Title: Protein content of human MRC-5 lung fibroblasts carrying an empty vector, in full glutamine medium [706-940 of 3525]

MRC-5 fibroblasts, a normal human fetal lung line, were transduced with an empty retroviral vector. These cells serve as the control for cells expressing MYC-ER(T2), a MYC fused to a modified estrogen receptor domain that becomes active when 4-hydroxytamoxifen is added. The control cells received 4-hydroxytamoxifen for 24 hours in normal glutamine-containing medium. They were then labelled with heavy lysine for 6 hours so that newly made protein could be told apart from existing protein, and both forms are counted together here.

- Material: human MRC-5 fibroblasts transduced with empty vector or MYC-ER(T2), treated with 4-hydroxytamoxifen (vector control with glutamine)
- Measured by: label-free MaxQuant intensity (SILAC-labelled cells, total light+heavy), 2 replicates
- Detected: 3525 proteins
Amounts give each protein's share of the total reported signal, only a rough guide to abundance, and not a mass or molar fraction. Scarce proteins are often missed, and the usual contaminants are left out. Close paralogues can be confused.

Rank	Symbol	Amount (%)
706	PHB1	0.018
707	AHSA1	0.018
708	GNS	0.018
709	NSUN2	0.018
710	TMEM214	0.018
711	EIF3J	0.018
712	TWF2	0.017
713	SNX3	0.017
714	GLOD4	0.017
715	DYNC1LI1	0.017
716	SNX1	0.017
717	CEP170	0.017
718	GPS1	0.017
719	UMPS	0.017
720	RPL28	0.017
721	FARSA	0.017
722	UBA6	0.017
723	LRRFIP1	0.017
724	UACA	0.017
725	ARL6IP5	0.017
726	ABCF2	0.017
727	CTNNA1	0.017
728	ITGA6	0.017
729	ACIN1	0.017
730	RAB18	0.017
731	TRIM4	0.017
732	NUP93	0.017
733	ANP32A	0.017
734	CAST	0.017
735	NAMPT	0.017
736	ARL3	0.017
737	PGM1	0.017
738	PGM2	0.017
739	MRTO4	0.016
740	EPB41L2	0.016
741	EIF3G	0.016
742	GET3	0.016
743	SMS	0.016
744	DBI	0.016
745	RPN2	0.016
746	RPL38	0.016
747	ASPH	0.016
748	PPP1R12A	0.016
749	VARS1	0.016
750	DARS1	0.016
751	ANP32B	0.016
752	LAMP1	0.016
753	PAPSS2	0.016
754	HCFC1	0.016
755	NUP155	0.016
756	CPNE3	0.016
757	DRG1	0.016
758	NRDC	0.016
759	CAD	0.016
760	SEC23A	0.016
761	LAP3	0.016
762	CTPS1	0.016
763	PFDN2	0.016
764	PSIP1	0.015
765	CAMK2D	0.015
766	RAP1GDS1	0.015
767	SYAP1	0.015
768	SMTN	0.015
769	NNMT	0.015
770	ACO1	0.015
771	PTGR1	0.015
772	NOP56	0.015
773	DNM2	0.015
774	AP3D1	0.015
775	ERP44	0.015
776	ADK	0.015
777	HADHA	0.015
778	ATP5F1A	0.015
779	SF3B4	0.015
780	DEK	0.015
781	USP15	0.015
782	ACSL4	0.015
783	SNRNP70	0.015
784	C1QBP	0.015
785	BCLAF1	0.015
786	ACBD3	0.015
787	DYNC1LI2	0.015
788	MSH6	0.015
789	GTF2I	0.015
790	TXNRD1	0.015
791	VASP	0.015
792	NUDT21	0.015
793	SRPRA	0.015
794	EIF4E	0.014
795	PRPF19	0.014
796	PLAA	0.014
797	AP3B1	0.014
798	EEF1E1	0.014
799	COL1A1	0.014
800	NCKAP1	0.014
801	AP2A2	0.014
802	RAB13	0.014
803	HSD17B12	0.014
804	VAMP3/VAMP2	0.014
805	DNAJB11	0.014
806	GNPNAT1	0.014
807	PFN2	0.014
808	SRSF1	0.014
809	ADRM1	0.014
810	RO60	0.014
811	RALA	0.014
812	TRIM25	0.014
813	SRP14	0.013
814	SF3B6	0.013
815	LARP1	0.013
816	GOLGA4	0.013
817	ROCK2	0.013
818	P4HA1	0.013
819	EIF2AK2	0.013
820	POLE3	0.013
821	CIRBP	0.013
822	SMC4	0.013
823	MBNL1	0.013
824	JPT1	0.013
825	RRS1	0.013
826	ALDH9A1	0.013
827	SRRM2	0.013
828	SNX2	0.013
829	TOMM40	0.013
830	TXLNA	0.013
831	KIF23	0.013
832	RBM8A	0.013
833	PNP	0.013
834	EIF4H	0.013
835	SNX6	0.013
836	MTDH	0.013
837	UFD1	0.013
838	CTSA	0.013
839	DDX42	0.013
840	PSME2	0.013
841	SOD1	0.013
842	PRPF6	0.013
843	ANXA11	0.013
844	UBTF	0.013
845	ATP6V1B2	0.013
846	TCERG1	0.013
847	YTHDF2	0.013
848	LACTB	0.013
849	STAU1	0.013
850	POR	0.013
851	NAGK	0.013
852	ATP1B3	0.013
853	TGFB1I1	0.013
854	SH3KBP1	0.013
855	COLGALT1	0.013
856	MCM7	0.013
857	BRIX1	0.012
858	CAPZA2	0.012
859	DBNL	0.012
860	EHD4	0.012
861	FAM98A	0.012
862	CHORDC1	0.012
863	PHB2	0.012
864	RHEB	0.012
865	HGS	0.012
866	CDC5L	0.012
867	SWAP70	0.012
868	RSU1	0.012
869	KPNA3	0.012
870	TXNL1	0.012
871	PNN	0.012
872	DDX19A	0.012
873	PFDN1	0.012
874	CLIP1	0.012
875	LRRFIP2	0.012
876	HACD3	0.012
877	PSMD5	0.012
878	PFDN6	0.012
879	MCM6	0.012
880	TSR1	0.012
881	HMGB3	0.012
882	IGF2BP2	0.012
883	ABCF1	0.012
884	PDCD11	0.012
885	THRAP3	0.012
886	G3BP2	0.012
887	NAA10	0.012
888	B2M	0.012
889	CPNE1	0.012
890	SNRPA1	0.012
891	ANLN	0.012
892	SRRM1	0.012
893	MAP7D1	0.011
894	NOLC1	0.011
895	REEP5	0.011
896	NANS	0.011
897	NLN	0.011
898	GFPT1	0.011
899	STK24	0.011
900	ATP5PO	0.011
901	BCAT1	0.011
902	PRRC2C	0.011
903	BOLA2	0.011
904	SNRPC	0.011
905	DOCK7	0.011
906	MSH2	0.011
907	RAB32	0.011
908	UTP20	0.011
909	SRSF3	0.011
910	CUL4B	0.011
911	SEC22B	0.011
912	SRSF5	0.011
913	SNU13	0.011
914	SMARCA5	0.011
915	SLK	0.011
916	CYFIP1	0.011
917	PRKAR2A	0.011
918	MAGED2	0.011
919	GBF1	0.011
920	KIFBP	0.011
921	RFC4	0.011
922	UTRN	0.011
923	SFXN1	0.011
924	BZW2	0.011
925	IPO9	0.011
926	PSAP	0.011
927	NOSIP	0.011
928	CCDC47	0.011
929	CARS1	0.011
930	FOSL1	0.011
931	ACTL6A	0.011
932	RAB6A/RAB6B	0.01
933	ZC3H15	0.01
934	DCTN3	0.01
935	COMMD9	0.01
936	NUP153	0.01
937	SMARCC1	0.01
938	HNRNPUL1	0.01
939	COX4I1	0.01
940	RBBP7	0.01